# Proteome of proliferating wild-type pig skeletal muscle satellite cells in culture [1-379 of 2655]

Satellite cells, the resident stem cells of skeletal muscle, were isolated from intercostal and pectoral muscle of 3-day-old wild-type piglets by enzymatic digestion and magnetic sorting. They were expanded on Matrigel-coated and, after the third passage, collagen-coated dishes in growth medium with fetal bovine serum and harvested while still proliferating, at early and later passages. The cells served as the healthy reference for a pig model of Duchenne muscular dystrophy, which lacks the muscle protein dystrophin.

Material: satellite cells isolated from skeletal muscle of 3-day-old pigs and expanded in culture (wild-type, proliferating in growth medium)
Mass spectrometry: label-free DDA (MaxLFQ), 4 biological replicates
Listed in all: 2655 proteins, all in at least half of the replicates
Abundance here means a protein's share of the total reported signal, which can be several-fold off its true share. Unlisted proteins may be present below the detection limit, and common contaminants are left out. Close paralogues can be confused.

gene or accession	protein name	abundance (%)	found in
VIM	Vimentin	4.8	4/4
XP_003357976.1	actin, cytoplasmic 2	3.7	4/4
S100A6	Protein S100-A6	2.3	4/4
XP_020955499.1	histone H2A type 1-H	1.6	4/4
XP_005654459.1	elongation factor 1-alpha 1 isoform X1	1.6	4/4
XP_020955504.1	histone H2B type 1-K	1.6	4/4
P62802	Histone H4	1.5	4/4
XP_020943663.1	fructose-bisphosphate aldolase A isoform X4	1.3	4/4
ANXA2	Annexin A2	1.3	4/4
GAPDH	Glyceraldehyde-3-phosphate dehydrogenase	0.98	4/4
XP_003122400.2	tubulin beta-4B chain	0.83	4/4
UBA52	Ubiquitin-ribosomal protein eL40 fusion protein	0.81	4/4
LDHA	L-lactate dehydrogenase A chain	0.76	4/4
XP_020954784.1	pyruvate kinase PKM isoform X8	0.74	4/4
CFL1	Cofilin-1	0.72	4/4
NP_001001867.1	galectin-1	0.69	4/4
TUBA1B	Tubulin alpha-1B chain	0.64	4/4
XP_020950937.1	alpha-enolase isoform X1	0.58	4/4
XP_020936394.1	filamin-A isoform X9	0.56	4/4
NP_001020387.1	histone H1.2	0.52	4/4
HSPA6	Heat shock 70 kDa protein 6	0.5	4/4
XP_003129266.2	annexin A5	0.48	4/4
XP_020940135.1	tropomyosin alpha-1 chain isoform X3	0.47	4/4
XP_020944105.1	prelamin-A/C isoform X1	0.46	4/4
TUBB	Tubulin beta chain	0.45	4/4
XP_020923476.1	eukaryotic translation initiation factor 5A-1 isoform X2	0.42	4/4
TXN	Thioredoxin	0.4	4/4
PPIA	Peptidyl-prolyl cis-trans isomerase A	0.39	4/4
MYL6	Myosin light polypeptide 6	0.38	4/4
NP_001230836.1	heat shock cognate 71 kDa protein	0.35	4/4
HSP90AA1	Heat shock protein HSP 90-alpha	0.35	4/4
XP_020927845.1	actin, aortic smooth muscle isoform X1	0.34	4/4
XP_013849669.2	neuroblast differentiation-associated protein AHNAK	0.34	4/4
RPLP1	Large ribosomal subunit protein P1	0.33	4/4
XP_020947197.1	myosin-9	0.33	4/4
XP_005673018.1	14-3-3 protein beta/alpha	0.33	4/4
XP_005663911.1	heterogeneous nuclear ribonucleoprotein A1 isoform X1	0.32	4/4
XP_020944416.1	14-3-3 protein zeta/delta isoform X1	0.32	4/4
ANXA1	Annexin A1	0.31	4/4
XP_001927830.4	78 kDa glucose-regulated protein isoform X2	0.31	4/4
XP_003354050.1	elongation factor 2 isoform X1	0.3	4/4
RPLP0	Large ribosomal subunit protein uL10	0.29	4/4
NP_001231079.1	transgelin	0.29	4/4
NP_001231345.1	profilin-1	0.28	4/4
XP_020921798.1	rho GDP-dissociation inhibitor 1 isoform X2	0.28	4/4
XP_003483583.1	phosphoglycerate mutase 1	0.28	4/4
XP_020923210.1	14-3-3 protein epsilon isoform X1	0.28	4/4
XP_020952403.1	peroxiredoxin-1	0.27	4/4
XP_013846116.1	nucleophosmin	0.26	4/4
XP_005666120.1	heat shock protein HSP 90-beta isoform X1	0.26	4/4
NP_001231795.1	60S acidic ribosomal protein P2	0.26	4/4
XP_020955502.1	histone H2B type 1-J	0.25	4/4
HMGN2	Non-histone chromosomal protein HMG-17	0.25	4/4
XP_020955494.1	histone H1.5	0.25	4/4
NP_001229990.1	alpha-actinin-1	0.24	4/4
XP_003125211.1	calmodulin	0.24	4/4
TMSB10	Thymosin beta-10	0.24	4/4
XP_020924121.1	60S ribosomal protein L15 isoform X1	0.22	4/4
NP_001161112.1	asparagine synthetase [glutamine-hydrolyzing]	0.22	4/4
XP_020920809.1	phosphoserine aminotransferase	0.22	4/4
XP_005663414.1	protein S100-A4 isoform X2	0.22	4/4
TPI1	Triosephosphate isomerase	0.22	4/4
RPL35	Large ribosomal subunit protein uL29	0.22	4/4
TMSB4	Thymosin beta-4	0.21	4/4
PSME2	Proteasome activator complex subunit 2	0.21	4/4
XP_020951248.1	chloride intracellular channel protein 4	0.21	4/4
RPL36A	Large ribosomal subunit protein eL42	0.2	4/4
XP_020946026.1	plectin isoform X4	0.2	4/4
RPSA	Small ribosomal subunit protein uS2	0.2	4/4
RPL10	Large ribosomal subunit protein uL16	0.19	4/4
XP_020945634.1	midasin	0.19	4/4
NP_001241645.1	60 kDa heat shock protein, mitochondrial	0.19	4/4
XP_020921708.1	clathrin heavy chain 1 isoform X3	0.19	4/4
NP_001231061.1	serpin H1 precursor	0.19	4/4
XP_020928360.1	GTP-binding nuclear protein Ran	0.18	4/4
XP_020945244.1	transgelin-2	0.18	4/4
XP_020940687.1	40S ribosomal protein S14	0.18	4/4
XP_005663495.1	protein S100-A10 isoform X1	0.18	4/4
XP_001927404.1	peroxiredoxin-4 isoform X1	0.18	4/4
NP_001182041.1	protein disulfide-isomerase A3 precursor	0.18	4/4
XP_020946118.1	elongation factor 1-delta isoform X2	0.17	4/4
TPM4	Tropomyosin alpha-4 chain	0.17	4/4
RPL21	Large ribosomal subunit protein eL21	0.17	4/4
XP_020942455.1	40S ribosomal protein S2	0.17	4/4
XP_020922086.1	protein disulfide-isomerase	0.16	4/4
XP_020954121.1	chloride intracellular channel protein 1	0.16	4/4
RPL22	Large ribosomal subunit protein eL22	0.16	4/4
RPL34	Large ribosomal subunit protein eL34	0.16	4/4
HMGB1	High mobility group protein B1	0.16	4/4
XP_003359339.2	TATA-binding protein-associated factor 172 isoform X1	0.16	3/4
XP_003128181.1	40S ribosomal protein S5	0.16	4/4
XP_001929445.4	ATP synthase subunit beta, mitochondrial	0.16	4/4
SLC25A6	ADP/ATP translocase 3	0.16	4/4
XP_005668988.1	nucleoside diphosphate kinase A isoform X1	0.16	4/4
HMOX1	Heme oxygenase 1	0.16	4/4
XP_005662840.1	40S ribosomal protein S7	0.16	4/4
RPL14	Large ribosomal subunit protein eL14	0.15	4/4
XP_020943521.1	14-3-3 protein theta	0.15	4/4
UCHL1	Ubiquitin carboxyl-terminal hydrolase isozyme L1	0.15	4/4
RACK1	Small ribosomal subunit protein RACK1	0.15	4/4
XP_005661255.1	tropomyosin alpha-4 chain isoform X1	0.15	4/4
XP_003128108.1	40S ribosomal protein S8	0.15	4/4
VCP	Transitional endoplasmic reticulum ATPase	0.15	4/4
NP_001093666.1	eukaryotic initiation factor 4A-I	0.15	4/4
XP_020926795.1	60S ribosomal protein L7a	0.15	4/4
XP_020919675.1	heterogeneous nuclear ribonucleoprotein K isoform X1	0.15	4/4
RPS12	Small ribosomal subunit protein eS12	0.15	4/4
RPS18	Small ribosomal subunit protein uS13	0.14	4/4
XP_020950359.1	60S ribosomal protein L18	0.14	4/4
XP_003121938.1	40S ribosomal protein S6 isoform X1	0.14	4/4
VDAC2	Non-selective voltage-gated ion channel VDAC2	0.14	4/4
NP_001230356.1	T-complex protein 1 subunit alpha	0.14	4/4
XP_020951657.1	adenylyl cyclase-associated protein 1 isoform X1	0.14	4/4
RPL31	Large ribosomal subunit protein eL31	0.14	4/4
XP_020942956.1	macrophage-capping protein	0.14	4/4
XP_005660855.3	elongation factor 1-gamma	0.14	4/4
XP_020930797.1	heterogeneous nuclear ribonucleoprotein A3 isoform X5	0.14	4/4
NP_001231082.1	malate dehydrogenase, mitochondrial	0.14	4/4
XP_003127229.3	40S ribosomal protein S19 isoform X2	0.14	4/4
XP_003131820.1	60S ribosomal protein L23a	0.14	4/4
NP_001041537.1	ADP-ribosylation factor 4	0.14	4/4
CAV1	Caveolin-1	0.14	4/4
XP_003129968.1	40S ribosomal protein S25	0.14	4/4
XP_020922812.1	collagen alpha-1(I) chain isoform X1	0.13	4/4
NP_001001632.1	tropomyosin alpha-3 chain	0.13	4/4
XP_005672670.3	annexin A6	0.13	4/4
CALR	Calreticulin	0.13	4/4
XP_020934828.1	caldesmon isoform X6	0.13	4/4
XP_005660031.1	galectin-3 isoform X1	0.13	4/4
MSN	Moesin	0.13	4/4
GLUD1	Glutamate dehydrogenase 1, mitochondrial	0.13	4/4
XP_020934637.1	heterogeneous nuclear ribonucleoproteins A2/B1 isoform X1	0.13	4/4
NP_001131091.1	40S ribosomal protein S3a	0.13	4/4
XP_003125105.1	poly(rC)-binding protein 1	0.13	4/4
ATP5F1A	ATP synthase F(1) complex subunit alpha, mitochondrial	0.13	4/4
XP_020944244.1	60S ribosomal protein L30 isoform X1	0.13	4/4
LDHB	L-lactate dehydrogenase B chain	0.13	4/4
RPL3	Large ribosomal subunit protein uL3	0.13	4/4
XP_005655354.1	60S ribosomal protein L8	0.12	4/4
RPL11	Large ribosomal subunit protein uL5	0.12	4/4
XP_005660499.1	60S ribosomal protein L12	0.12	4/4
HSP90B1	Endoplasmin	0.12	4/4
RPL6	Large ribosomal subunit protein eL6	0.12	4/4
NP_001230274.1	60S ribosomal protein L13	0.12	4/4
XP_020950674.1	60S ribosomal protein L28 isoform X1	0.12	4/4
XP_005662598.1	reticulon-4 isoform X3	0.12	4/4
RPL32	Large ribosomal subunit protein eL32	0.12	4/4
XP_020953906.1	heterogeneous nuclear ribonucleoproteins C1/C2 isoform X2	0.12	4/4
NP_001362317.1	apolipoprotein B-100 precursor	0.12	4/4
XP_003131557.1	60S ribosomal protein L19	0.12	4/4
XP_005657854.1	RNA-binding protein 3 isoform X2	0.12	4/4
NP_001107756.1	60S ribosomal protein L5	0.12	4/4
PHGDH	D-3-phosphoglycerate dehydrogenase	0.12	4/4
XP_020934317.1	histone H2A.V	0.11	4/4
RPS26	Small ribosomal subunit protein eS26	0.11	4/4
XP_020953154.1	guanine nucleotide-binding protein G(I)/G(S)/G(T) subunit beta-1	0.11	4/4
XP_003482544.2	60S ribosomal protein L27a	0.11	4/4
NP_001090946.2	60S ribosomal protein L10a	0.11	4/4
XP_003134854.3	glycine--tRNA ligase	0.11	4/4
XP_020938403.1	glutathione S-transferase P-like isoform X3	0.11	4/4
NP_001033089.1	peptidyl-prolyl cis-trans isomerase FKBP1A	0.11	4/4
RPS16	Small ribosomal subunit protein uS9	0.11	4/4
XP_003123559.4	60S ribosomal protein L18a isoform X1	0.11	4/4
XP_013840158.1	brain acid soluble protein 1	0.11	4/4
XP_020950538.1	40S ribosomal protein S9	0.11	4/4
XP_020924726.1	filamin-B isoform X7	0.11	4/4
XP_020958334.1	40S ribosomal protein S27-like	0.11	4/4
NP_001026962.1	H1.3 linker histone, cluster member	0.11	4/4
XP_020930619.1	nucleolin isoform X2	0.11	4/4
XP_005661752.1	stress-70 protein, mitochondrial	0.11	4/4
EEF1B	Elongation factor 1-beta	0.11	4/4
PGK1	Phosphoglycerate kinase 1	0.1	4/4
XP_013843758.1	proliferation-associated protein 2G4 isoform X1	0.1	4/4
HSPB1	Heat shock protein beta-1	0.1	4/4
XP_003132938.1	phosphatidylethanolamine-binding protein 1 isoform X1	0.1	4/4
RPS3	Small ribosomal subunit protein uS3	0.1	4/4
VCL	Vinculin	0.1	4/4
NP_001191212.1	40S ribosomal protein S4, X isoform	0.1	4/4
RPS20	Small ribosomal subunit protein uS10	0.1	4/4
H3-3A	Histone H3.3	0.099	4/4
NP_001157984.1	phosphate carrier protein, mitochondrial	0.099	4/4
NP_001038037.3	myosin regulatory light chain 2 protein isoform 1	0.098	4/4
NP_001230997.1	60S ribosomal protein L13a isoform 1	0.098	4/4
MIF	Macrophage migration inhibitory factor	0.097	4/4
NP_001153558.1	prothymosin alpha	0.097	4/4
SOD1	Superoxide dismutase [Cu-Zn]	0.096	4/4
XP_003355931.2	alpha-actinin-4 isoform X3	0.096	4/4
NP_001231403.1	peroxiredoxin-2	0.095	4/4
VDAC1	Non-selective voltage-gated ion channel VDAC1	0.095	4/4
NP_999472.1	10 kDa heat shock protein, mitochondrial	0.095	4/4
XP_020921358.1	talin-1 isoform X5	0.094	4/4
XP_013834051.1	60S ribosomal protein L9 isoform X1	0.093	4/4
NP_001106688.1	60S ribosomal protein L7	0.093	4/4
XP_020920570.1	retinal dehydrogenase 1	0.092	4/4
NP_001127815.1	actin-related protein 3	0.092	4/4
XP_020952581.1	nuclease-sensitive element-binding protein 1	0.092	4/4
NP_001072131.1	Parkinson disease protein 7	0.091	4/4
RNH1	Ribonuclease inhibitor	0.091	4/4
XP_005659919.2	60S ribosomal protein L4	0.091	4/4
XP_003353965.2	reticulocalbin-1	0.091	4/4
NP_001230999.1	40S ribosomal protein S11	0.091	4/4
XP_013839353.1	poly(rC)-binding protein 2 isoform X24	0.089	4/4
NP_001093658.1	calpain-2 catalytic subunit	0.089	4/4
NP_001230202.1	ras-related protein Rab-6A	0.089	4/4
XP_005655606.1	tubulin alpha-1A chain isoform X1	0.088	4/4
XP_005660264.1	tropomyosin beta chain isoform X2	0.088	4/4
XP_020953785.1	high mobility group protein HMG-I/HMG-Y isoform X1	0.088	4/4
NP_001231379.1	nucleoside diphosphate kinase 3 isoform 2 precursor	0.087	4/4
SUMO2/SUMO4	Small ubiquitin-related modifier 2	0.087	4/4
XP_020947160.1	myristoylated alanine-rich C-kinase substrate	0.087	4/4
XP_005662019.1	14-3-3 protein gamma	0.087	4/4
XP_020957543.1	heterogeneous nuclear ribonucleoprotein D0 isoform X3	0.086	4/4
GPI	Glucose-6-phosphate isomerase	0.086	4/4
RAB1B	Ras-related protein Rab-1B	0.085	4/4
CDC42	Cell division control protein 42 homolog	0.085	4/4
XP_020927548.1	saposin-B-Val isoform X5	0.085	4/4
XP_003131576.3	importin subunit beta-1	0.085	4/4
YP_004021577.1	cytochrome c oxidase subunit I (mitochondrion)	0.084	4/4
NP_001231758.1	40S ribosomal protein S13	0.083	4/4
XP_020956671.1	WD repeat-containing protein 1	0.083	4/4
XP_005665953.2	40S ribosomal protein S10 isoform X1	0.083	4/4
NP_001230514.1	ras-related C3 botulinum toxin substrate 1	0.082	4/4
XP_005656086.1	F-actin-capping protein subunit beta isoform X2	0.081	4/4
NP_001033715.3	aldo-keto reductase family 1, member C-like 1	0.081	4/4
S100A11	Protein S100-A11	0.079	4/4
RPL27	Large ribosomal subunit protein eL27	0.079	4/4
GANAB	Neutral alpha-glucosidase AB	0.078	4/4
XP_020939989.1	heterogeneous nuclear ribonucleoprotein H isoform X7	0.078	4/4
XP_020930257.1	septin-2 isoform X2	0.078	4/4
XP_003484071.1	calumenin isoform X1	0.078	4/4
XP_003361781.2	coactosin-like protein	0.077	4/4
XP_020951286.1	SH3 domain-binding glutamic acid-rich-like protein 3	0.077	4/4
NME2	Nucleoside diphosphate kinase B	0.076	4/4
XP_020933514.1	60S ribosomal protein L17 isoform X1	0.076	4/4
XP_003124114.4	dihydropyrimidinase-related protein 3	0.076	4/4
XP_020929556.1	heterogeneous nuclear ribonucleoprotein F	0.076	4/4
XP_013844693.1	tryptophan--tRNA ligase, cytoplasmic	0.076	4/4
XP_003121503.3	asparagine--tRNA ligase, cytoplasmic isoform X2	0.075	4/4
XP_020954555.1	tight junction protein ZO-1 isoform X15	0.075	4/4
XP_020948470.1	protein phosphatase 1 regulatory subunit 12A	0.075	4/4
NP_001231864.1	transaldolase	0.074	4/4
XP_020950448.1	myosin-14 isoform X6	0.074	4/4
XP_020928763.1	bifunctional 3-phosphoadenosine 5-phosphosulfate synthase 2 isoform X2	0.074	4/4
NP_001231616.1	60S ribosomal protein L36	0.074	4/4
XP_020951556.1	splicing factor, proline- and glutamine-rich isoform X1	0.074	4/4
XP_020942213.1	40S ribosomal protein S15a isoform X2	0.074	4/4
NP_001302639.1	tubulin alpha-1A chain	0.073	4/4
NP_001231560.1	cytoskeleton-associated protein 4	0.073	4/4
XP_003358947.2	T-complex protein 1 subunit theta	0.072	4/4
XP_003134838.1	septin-7 isoform X1	0.072	4/4
XP_003134080.1	microtubule-associated protein 1B isoform X1	0.071	4/4
XP_020925087.1	cellular nucleic acid-binding protein isoform X6	0.071	4/4
XP_020937308.1	cysteine-rich protein 2 isoform X2	0.071	4/4
XP_020919974.1	bifunctional glutamate/proline--tRNA ligase isoform X2	0.07	4/4
XP_003127984.1	plasminogen activator inhibitor 1 RNA-binding protein isoform X1	0.07	4/4
NP_001163991.1	T-complex protein 1 subunit beta	0.069	4/4
XP_020922719.1	LIM and SH3 domain protein 1 isoform X1	0.069	4/4
NP_001231230.1	importin-5	0.069	4/4
XP_020957110.1	ras GTPase-activating protein-binding protein 2 isoform X1	0.069	4/4
XP_005660265.1	tropomyosin beta chain isoform X3	0.069	4/4
RPS21	Small ribosomal subunit protein eS21	0.069	4/4
XP_003127605.2	6-phosphogluconate dehydrogenase, decarboxylating	0.068	4/4
XP_003125148.1	T-complex protein 1 subunit delta	0.068	4/4
NP_001171999.1	ran-specific GTPase-activating protein	0.068	4/4
XP_020951713.1	vesicle-associated membrane protein-associated protein A isoform X2	0.068	4/4
XP_020941497.1	UTP--glucose-1-phosphate uridylyltransferase isoform X1	0.067	4/4
RPS23	Small ribosomal subunit protein uS12	0.067	4/4
UBE2D2	Ubiquitin-conjugating enzyme E2 D2	0.067	4/4
XP_005663209.1	UDP-N-acetylhexosamine pyrophosphorylase isoform X2	0.067	4/4
XP_003483030.1	eukaryotic translation initiation factor 1	0.067	4/4
XP_003132451.1	histone H1x	0.067	4/4
XP_020949539.1	peptidyl-prolyl cis-trans isomerase B	0.066	4/4
XP_020924181.1	transforming protein RhoA isoform X1	0.066	4/4
NP_001139772.1	fascin	0.066	4/4
FAU	Ubiquitin-like protein FUBI	0.066	4/4
XP_020938309.1	src substrate cortactin isoform X1	0.066	4/4
XP_020949450.1	alanine--tRNA ligase, cytoplasmic	0.066	4/4
DDOST	Dolichyl-diphosphooligosaccharide--protein glycosyltransferase 48 kDa subunit	0.066	4/4
XP_003132745.1	60S ribosomal protein L24	0.065	4/4
XP_005656508.1	legumain	0.065	4/4
XP_020922642.1	polymerase I and transcript release factor	0.064	4/4
XP_020951690.1	tubulin beta-6 chain	0.064	4/4
XP_003355292.1	ATP synthase F(0) complex subunit B1, mitochondrial	0.064	4/4
XP_020926238.1	microtubule-associated protein 4 isoform X14	0.064	4/4
XP_003357724.1	cysteine and glycine-rich protein 1	0.064	4/4
PTBP1	Polypyrimidine tract-binding protein 1	0.064	4/4
XP_003133314.1	aspartate--tRNA ligase, cytoplasmic isoform X1	0.064	4/4
NP_001172092.1	enhancer of rudimentary homolog	0.064	4/4
NP_001106151.1	transketolase	0.063	4/4
DSTN	Destrin	0.063	4/4
XP_001927782.1	polyadenylate-binding protein 1	0.063	4/4
XP_005661711.1	heat shock 70 kDa protein 4	0.063	4/4
XP_020919438.1	ATP-dependent RNA helicase A isoform X1	0.063	4/4
XP_005659581.1	tropomyosin alpha-1 chain isoform X12	0.062	4/4
RPL23	Large ribosomal subunit protein uL14	0.062	4/4
NP_001172064.1	actin-related protein 2/3 complex subunit 3	0.062	4/4
NP_001254763.1	protein disulfide-isomerase A4 precursor	0.062	4/4
XP_005663322.1	nestin	0.062	4/4
XP_020947462.1	nascent polypeptide-associated complex subunit alpha isoform X1	0.061	4/4
XP_003134748.1	filamin-C isoform X6	0.061	4/4
NP_001138373.1	proteasome subunit alpha type-5	0.061	4/4
XP_003133690.2	fibronectin	0.061	4/4
RPN2	Dolichyl-diphosphooligosaccharide--protein glycosyltransferase subunit 2	0.06	4/4
XP_005674061.1	B-cell receptor-associated protein 31 isoform X2	0.059	4/4
XP_001927837.1	annexin A7 isoform X2	0.059	4/4
NP_001182048.1	protein disulfide-isomerase A6 precursor	0.059	4/4
MDH1	Malate dehydrogenase, cytoplasmic	0.058	4/4
XP_020936631.1	calpastatin isoform X17	0.058	4/4
XP_020932224.1	T-complex protein 1 subunit epsilon isoform X1	0.058	4/4
XP_003359292.1	40S ribosomal protein S24 isoform X5	0.058	4/4
XP_003124563.3	elongation factor Tu, mitochondrial	0.057	4/4
XP_020957414.1	PDZ and LIM domain protein 5 isoform X8	0.057	4/4
NP_001135462.1	60S ribosomal protein L26-like 1	0.057	4/4
CTSB	Cathepsin B	0.057	4/4
XP_003360563.5	glucose-6-phosphate 1-dehydrogenase isoform X2	0.057	4/4
XP_013838560.1	small nuclear ribonucleoprotein Sm D3 isoform X1	0.057	4/4
XP_020922076.1	pyrroline-5-carboxylate reductase 1, mitochondrial isoform X3	0.057	4/4
NP_001163993.1	T-complex protein 1 subunit eta	0.057	4/4
XP_020954569.1	ras GTPase-activating-like protein IQGAP1	0.057	4/4
XP_020954305.1	serine/arginine-rich splicing factor 3	0.057	4/4
RPS28	Small ribosomal subunit protein eS28	0.057	4/4
XP_020922420.1	probable ATP-dependent RNA helicase DDX5 isoform X2	0.056	4/4
XP_005662075.1	T-complex protein 1 subunit zeta	0.056	4/4
XP_020935071.1	RNA-binding motif protein, X chromosome isoform X1	0.056	4/4
XP_020929836.1	nesprin-2 isoform X5	0.056	4/4
NP_001070685.1	serine/arginine-rich splicing factor 6	0.055	4/4
XP_020947945.1	sulfide:quinone oxidoreductase, mitochondrial isoform X1	0.055	4/4
XP_020955891.1	protein DEK	0.055	4/4
XP_003123039.1	ATP synthase subunit delta, mitochondrial	0.055	4/4
XP_005658004.1	eukaryotic translation initiation factor 2 subunit 3 isoform X2	0.055	4/4
NP_001230144.1	exportin-2	0.055	4/4
XP_005664048.1	nucleosome assembly protein 1-like 1 isoform X1	0.054	4/4
CFL2	Cofilin-2	0.054	4/4
GDI2	Rab GDP dissociation inhibitor beta	0.054	4/4
XP_020918083.1	ribonucleoside-diphosphate reductase large subunit	0.054	4/4
XP_003126030.2	NADH-cytochrome b5 reductase 3-like	0.054	4/4
XP_020932993.1	microtubule-associated protein RP/EB family member 1 isoform X1	0.054	4/4
XP_020950042.1	26S protease regulatory subunit 6B	0.054	4/4
XP_003121927.3	S-methyl-5-thioadenosine phosphorylase	0.054	4/4
XP_005664319.2	ubiquitin-conjugating enzyme E2 N	0.054	4/4
XP_020941233.1	actin-related protein 2/3 complex subunit 1B isoform X1	0.053	4/4
PPP2R1A	Serine/threonine-protein phosphatase 2A 65 kDa regulatory subunit A alpha isoform	0.053	4/4
NP_001129437.1	U4/U6 small nuclear ribonucleoprotein Prp3	0.053	4/4
XP_020923522.1	myosin-10	0.053	4/4
DBI	Acyl-CoA-binding protein	0.053	4/4
XP_020923906.1	actin-related protein 2/3 complex subunit 4 isoform X2	0.053	4/4
ITGB1	Integrin beta-1	0.053	4/4
XP_013847913.2	ezrin	0.053	4/4
HMGB2	High mobility group protein B2	0.053	4/4
XP_020936016.1	ubiquitin-like modifier-activating enzyme 1	0.052	4/4
XP_005661680.1	histidine triad nucleotide-binding protein 1	0.052	4/4
NP_001230825.1	glutaredoxin-3	0.052	4/4
XP_020957796.1	fermitin family homolog 2 isoform X6	0.052	4/4
NP_001127826.1	actin-related protein 2	0.052	4/4
NP_001230732.1	nuclear migration protein nudC	0.052	4/4
XP_020947485.1	prolow-density lipoprotein receptor-related protein 1	0.052	4/4
XP_020940028.1	drebrin isoform X3	0.052	4/4
XP_003129998.3	histone H2AX	0.051	4/4
NP_001231364.1	proteolipid protein 2	0.051	3/4
XP_005657073.1	unconventional myosin-Ic isoform X6	0.051	4/4
EIF2S1	Eukaryotic translation initiation factor 2 subunit 1	0.05	4/4
XP_005663949.1	prostaglandin E synthase 3 isoform X2	0.05	4/4
ATP1A1	Sodium/potassium-transporting ATPase subunit alpha-1	0.05	4/4
CAPNS1	Calpain small subunit 1	0.05	4/4
XP_005660730.1	barrier-to-autointegration factor	0.05	4/4
XP_005671982.1	lupus La protein	0.05	4/4
XP_003125563.2	eukaryotic translation initiation factor 3 subunit H isoform X1	0.05	4/4
XP_013853164.1	ras-related protein Rap-1b	0.049	4/4
RPS17	Small ribosomal subunit protein eS17	0.049	4/4
XP_020927695.1	protein SET isoform X2	0.049	4/4
XP_003357366.1	coatomer subunit delta	0.049	4/4
TPT1	Translationally-controlled tumor protein	0.049	4/4
NP_001138398.2	proteasome subunit beta type-6	0.049	4/4
XP_020934292.1	staphylococcal nuclease domain-containing protein 1	0.049	4/4
NP_001230377.1	eukaryotic translation initiation factor 4H isoform 2	0.049	4/4
XP_005671238.1	protein FAM25A	0.048	4/4
XP_013854580.1	histone-binding protein RBBP4	0.048	4/4
GOT2	Aspartate aminotransferase, mitochondrial	0.048	4/4
NP_001090904.1	prolyl 4-hydroxylase subunit alpha-1 precursor	0.048	4/4

The most abundant proteins are those of a proliferating adherent cell: vimentin, cytoplasmic actin, histones, glycolytic enzymes such as aldolase A, GAPDH, lactate dehydrogenase A and pyruvate kinase, and translation factors. Smooth-muscle-type actin, transgelin, tropomyosin and non-muscle myosin-9 are also prominent, which is typical of undifferentiated cultured myoblasts rather than mature muscle fibres.